CRG1 – Probable S-adenosylmethionine-dependent methyltransferase CRG1 in Saccharomyces cerevisiae [P38892]

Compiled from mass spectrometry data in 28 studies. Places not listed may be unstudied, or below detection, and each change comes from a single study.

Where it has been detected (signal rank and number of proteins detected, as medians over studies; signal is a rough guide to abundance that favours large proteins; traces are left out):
- meiotic cells	no. 1500 of 2600 (1 study)
- cultured cells	no. 2000 of 3800 (21 studies, middle half 1700 to 2600)

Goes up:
- wild-type Saccharomyces cerevisiae cells grown in SCD medium; tunicamycin (4 h) vs untreated: 62× (n=4)
- wild-type Saccharomyces cerevisiae cells grown in SCD medium; rpn4 deletion vs wild type, both untreated: 20× (n=4)
- wild-type Saccharomyces cerevisiae cells grown in SCD medium; tunicamycin (4 h) vs untreated, in rpn4 deletion cells: 2.5× (n=4)
- Saccharomyces cerevisiae cells; 42 °C for 60 min vs 25 °C, Hsf1-depleted Msn2/4-deleted cells: quantified only in Mutant pellet 42C (n=3)
- Saccharomyces cerevisiae cells; Hsf1 depletion with Msn2/Msn4 deletion vs wild type, at 37 °C for 60 min: 2.2× (n=3)
- Saccharomyces cerevisiae BY4741 rrp6 deletion cells vs Saccharomyces cerevisiae BY4741 wild-type cells; rrp6 deletion vs wild type, both naive: 2.2× (n=4)
- exponentially growing Saccharomyces cerevisiae W303 cells in YEPD medium at 25 °C; ubc4 deletion vs wild type: 1.7× (n=3)
- Saccharomyces cerevisiae BY4741 cells; 2 h glycerol at 37°C vs glucose, wild type: 2.9× (n=4)
- clarified lysate of Saccharomyces cerevisiae BY4742 cells from log-phase culture; desiccated and rehydrated soluble fraction vs total lysate: 1.5× (n=3)

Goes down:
- Saccharomyces cerevisiae chemostat cultures at dilution rate 0.2 per hour; nitrogen limitation (C/N 30) vs carbon limitation: 2.4× (n=2)
- Saccharomyces cerevisiae chemostat cultures at dilution rate 0.2 per hour; nitrogen limitation (C/N 50) vs carbon limitation: 2.2× (n=2)
- Saccharomyces cerevisiae chemostat cultures at dilution rate 0.2 per hour; nitrogen limitation (C/N 115) vs carbon limitation: 2.1× (n=2)
- glucose-limited chemostat cultures of Saccharomyces cerevisiae CEN.PK113-7D; two-compartment scale-down system with glucose gradients vs single well-mixed chemostat: 1.5× (n=18)
- Saccharomyces cerevisiae BY4741 yeast cells; spe1 deletion vs wild type, both under 6 h nitrogen starvation: quantified only in wild type (n=4)
- whole cells of Saccharomyces cerevisiae strain BY4741; oleate vs glucose as carbon source: 2.5× (n=4)